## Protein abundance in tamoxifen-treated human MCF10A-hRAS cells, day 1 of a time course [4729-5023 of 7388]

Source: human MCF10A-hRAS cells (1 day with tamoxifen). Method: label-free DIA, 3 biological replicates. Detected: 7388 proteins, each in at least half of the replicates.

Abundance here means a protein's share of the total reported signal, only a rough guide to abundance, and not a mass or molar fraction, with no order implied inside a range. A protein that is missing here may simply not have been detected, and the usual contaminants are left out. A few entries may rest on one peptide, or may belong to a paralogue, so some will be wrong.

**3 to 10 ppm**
- ABCD1
- ABL1
- ACACB
- ACTR5
- AFF4
- AIFM2
- ANO6
- AP4E1
- ARID2
- ARIH2
- ATAD2B
- ATE1
- ATG101
- ATM
- ATP5IF1
- AURKB
- BCAP29
- BCL3
- BNIP2
- BORCS5
- BORCS7
- BPHL
- BRD8
- BRK1
- BST2
- C14orf119
- C1D
- C1orf50
- C2orf49
- C5orf22
- C6orf132
- CALCOCO2
- CAMKK2
- CARNMT1
- CBR4
- CCDC134
- CCDC85C
- CCDC9
- CCND1
- CD46
- CDC42EP2
- CELSR1
- CGGBP1
- CHAF1A
- CHMP6
- CHURC1
- CLCN3
- CLDND1
- CLMN
- CLMP
- CMC2
- CMIP
- COMMD1
- COMMD7
- COQ3
- CPSF4
- CRAT
- CRTC1
- CTU1
- D2HGDH
- DAAM1
- DCAF1
- DDX59
- DMAC2L
- DMAP1
- DNA2
- DNAJB2
- DNAJB4
- DPCD
- DTNA
- EHD3
- EHMT1
- ELP6
- ENOSF1
- FAAH
- FAM120B
- FAM25A/FAM25C/FAM25G
- FAM83F
- FAM98C
- FAS
- FBRSL1
- FBXO2
- FCHO2
- FNBP4
- FNDC3A
- FTSJ1
- FUT8
- GABARAP
- GALK2
- GFAP
- GFOD1
- GLIPR1
- GOLGA1
- GOLGA7
- GPAT4
- GSTT1
- GTPBP3
- H2AC4/H2AC25/H2AC6
- H3-3A
- HAUS5
- HAUS6
- HDDC3
- HEATR6
- HIGD2A
- HINT3
- HLTF
- HPS5
- HSD17B8
- HYDIN
- IQGAP3
- IRF2BP1
- ISCA1
- ITSN2
- JAGN1
- KCTD9
- KIAA1143
- KIF4A
- LAMB2
- LAPTM4A
- LENG9
- LIG4
- LIMK2
- LPCAT3
- LPXN
- LRP10
- LRRC41
- LSM14B
- MACROD1
- MADD
- MAP3K4
- MAP7D3
- MARK3
- MCL1
- MDP1
- METTL15
- METTL9
- MGAT4B
- MGRN1
- MICA
- MINDY3
- MLLT1
- MMTAG2
- MOB2
- MOCS2
- MPV17
- MRPL32
- MRPS18C
- MTERF3
- MYORG
- NAA38
- NCAPD3
- NCOR1
- NECTIN1
- NFIC
- NFKBIB
- NIPA1
- NR2C2AP
- NRF1
- NUCKS1
- OBSL1
- OS9
- OSTC
- PANK2
- PAPSS2
- PARL
- PDE6D
- PDZD8
- PEDS1
- PFKFB4
- PIGU
- PITPNC1
- PITPNM1
- PLEKHA2
- PLEKHG5
- PLXDC2
- PODXL
- POLA1
- POLB
- POLG
- POLR3C
- POP7
- POSTN
- PPP1R11
- PPP1R13B
- PPP1R14C
- PPP1R21
- PPP6R2
- PPTC7
- PRAG1
- PREX1
- PRIM1
- PROM2
- PRUNE1
- PTPN9
- PTPRA
- PTS
- RAB4A
- RALGPS2
- RAPGEF6
- RASAL2
- RASGRF2
- RBIS
- RBM6
- RBMS1
- RBMXL1
- RCC1L
- RCOR3
- REXO4
- RGPD8
- RHBDD2
- RHPN2
- RIOK2
- RNASEH2A
- RPP40
- RPS6KA5
- RPUSD3
- RSRC2
- RTF2
- RUNDC1
- SAMD4A
- SAMD4B
- SCNN1G
- SDHC
- SDR16C5
- SELENOS
- SEMA4B
- SEPHS2
- SHARPIN
- SIPA1L1
- SIRT6
- SLC25A19
- SLC27A1
- SLC27A6
- SLC29A1
- SLC35A2
- SLC5A6
- SLC6A14
- SLC6A8
- SMIM12
- SMPDL3B
- SOAT1
- SPICE1
- SPIN1
- SPOUT1
- SRGAP1
- ST3GAL1
- STAG1
- STARD10
- STAT2
- SYNJ1
- TAB2
- TACC3
- TAF6
- TAF6L
- TARBP2
- TBC1D25
- TEAD1
- TFCP2
- TIMM17B
- TIMM22
- TMED1
- TMEM115
- TMEM132A
- TMEM258
- TMEM63A
- TMEM87A
- TNFRSF10D
- TNK1
- TOP2A
- TRAFD1
- TRAPPC10
- TRIM11
- TRIM3
- TSC22D4
- TXNDC11
- UBAC1
- UBE2S
- UBR3
- UCKL1
- UHRF2
- UNC119
- UQCC3
- USE1
- USP11
- USP25
- USP48
- UXT
- VMA22
- VRK2
- WDR59
- WIPI2
- XPC
- YEATS4
- YIPF6
- ZNF512